Title: Eif5 – Eukaryotic translation initiation factor 5 in Rattus norvegicus

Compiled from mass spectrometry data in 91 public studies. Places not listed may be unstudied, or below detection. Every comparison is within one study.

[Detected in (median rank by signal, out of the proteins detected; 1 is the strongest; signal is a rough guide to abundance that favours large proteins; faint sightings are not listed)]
spermatids	no. 320 of 4200 (1 study)
spermatocytes	no. 350 of 4300 (1 study)
neurointermediate lobe of pituitary	no. 530 of 7400 (2 studies)
primitive heart tube	no. 540 of 7100 (1 study)
INS-1 832/13 cells	no. 410 of 3200 (1 study)
heart primordium	no. 650 of 7200 (1 study)
cerebellar white matter	no. 690 of 4900 (1 study)
spleen	no. 540 of 2600 (1 study)
cerebellum molecular layer	no. 780 of 5100 (1 study)
INS-1E cells	no. 880 of 6300 (2 studies, 850 to 910)
Sertoli cells	no. 750 of 4400 (1 study)
RCS cells	no. 720 of 3400 (1 study)
prostate	no. 770 of 3900 (1 study)
submandibular gland	no. 850 of 4700 (1 study)
cardiomyocytes	no. 760 of 3500 (4 studies, 660 to 850)
testis	no. 710 of 3000 (4 studies, 680 to 1000)
cardiac fibroblasts	no. 710 of 2800 (1 study)
NR8383 cells	no. 870 of 3700 (2 studies, 830 to 900)
astrocytes	no. 890 of 3700 (1 study)
right atrium	no. 1100 of 5700 (1 study)
left atrium	no. 1100 of 5600 (1 study)
medial amygdala	no. 1000 of 4500 (1 study)
INS-1 cells	no. 1100 of 5000 (1 study)
right ventricle	no. 1100 of 5300 (1 study)
lateral septum	no. 1000 of 3800 (1 study)
PC12 cells	no. 1000 of 3600 (3 studies, 610 to 1600)
cortical neurons	no. 1000 of 3300 (2 studies, 880 to 1100)
left ventricle	no. 1300 of 5400 (1 study)
heart	no. 1200 of 4300 (8 studies, middle half 940 to 1300)
liver	no. 1000 of 3300 (13 studies, middle half 850 to 1200)
nucleus accumbens	no. 1400 of 5900 (2 studies, 1200 to 1500)
spinal cord	no. 1300 of 5500 (4 studies, 920 to 2400)
cultured neuronal cells	no. 1400 of 6300 (1 study)
cardiomyocyte-neuron co-culture	no. 910 of 2500 (1 study)
brain	no. 1000 of 3200 (9 studies, middle half 950 to 1100)
lung	no. 1300 of 5100 (3 studies, 1000 to 1700)
thymus	no. 1100 of 3800 (1 study)
frontal cortex	no. 1500 of 5800 (2 studies, 1200 to 1800)
oligodendrocyte precursor cells	no. 1200 of 3400 (1 study)
hippocampus	no. 1400 of 4600 (8 studies, middle half 1100 to 1800)
spinal dorsal horn	no. 860 of 1700 (1 study)
bone marrow mesenchymal stromal cells	no. 1800 of 7300 (1 study)
kidney	no. 1400 of 4000 (6 studies, 1100 to 2100)
heart ventricle	no. 1000 of 2100 (1 study)
visual cortex	no. 990 of 1900 (1 study)
C6 cells	no. 850 of 1300 (1 study)
neocortex	no. 1400 of 3300 (1 study)
primary hepatocytes	no. 1100 of 2200 (1 study)
trigeminal ganglion	no. 1700 of 4800 (1 study)
colon	no. 1100 of 1800 (1 study)
heart left ventricle	no. 1500 of 3300 (4 studies, 1300 to 2200)
R28 cells	no. 1700 of 4200 (1 study)
glomerulus	no. 2200 of 6200 (1 study)
atrial cardiomyocytes	no. 2000 of 4400 (1 study)
skeletal muscle	no. 1500 of 2600 (2 studies, 1000 to 2000)
kidney tubules	no. 2400 of 5900 (1 study)
cerebral cortex	no. 2100 of 3900 (1 study)
medial prefrontal cortex	no. 2300 of 4500 (1 study)

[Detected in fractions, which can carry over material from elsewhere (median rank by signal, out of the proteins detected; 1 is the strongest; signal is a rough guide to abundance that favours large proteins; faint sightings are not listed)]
INS-1E cells, cytoplasm	no. 700 of 6800 (1 study)
INS-1E cells, membranes	no. 1200 of 9300 (1 study)
cultured neuronal cells, culture medium	no. 730 of 2900 (1 study)
frontal cortex, synaptosomes	no. 1800 of 6700 (1 study)
L6 myoblasts, membranes	no. 1800 of 6200 (1 study)
INS-1E cells, nucleus	no. 2600 of 9300 (1 study)

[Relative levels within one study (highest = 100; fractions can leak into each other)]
spleen 100, testis 87, liver 77, brain 63, down to skeletal muscle 33
testis 100, lung 50, kidney 41, skeletal muscle 38
fractions of INS-1E cells: cytoplasm 100, whole 53, membranes 35, nucleus 13

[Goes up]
angiotumoroid (tumor cells plus microvascular fragments) vs microvascular fragment spheroid, in angiotumoroids of primary rat breast tumor cells co-cultured with adipose-derived microvascular fragments in low-attachment culture vs spheroids of rat adipose-derived microvascular fragments grown in low-attachment culture: 1.6-fold (n=4)

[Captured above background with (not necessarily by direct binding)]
UV crosslinking vs no UV, after pacSph labelling, in streptavidin pull-downs of pacSph-labelled sphingolipid-protein complexes from Sgpl1-knockout rat Ins1E cells: 3.3-fold (n=4, technical repeats)

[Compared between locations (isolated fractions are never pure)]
membrane fraction vs total lysate, in Rattus norvegicus INS-1E cells: 1.8-fold lower (n=3)
nucleus vs total lysate, in Rattus norvegicus INS-1E cells: 4.3-fold lower (n=3)
kidney vs liver, in Rattus norvegicus: 1.5-fold lower (n=3)
skeletal muscle vs liver, both fresh frozen, in Rattus norvegicus: 1.7-fold lower (n=4)
testis vs liver, both fresh frozen, in Rattus norvegicus: 1.5-fold higher (n=4)
testis vs kidney, in Rattus norvegicus: 2.4-fold higher (n=4)

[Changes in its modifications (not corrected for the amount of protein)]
S417 phosphorylation (Q07205): hyperosmotic stress vs untreated, in differentiated rat L6 myotubes: 2.2-fold higher (n=3)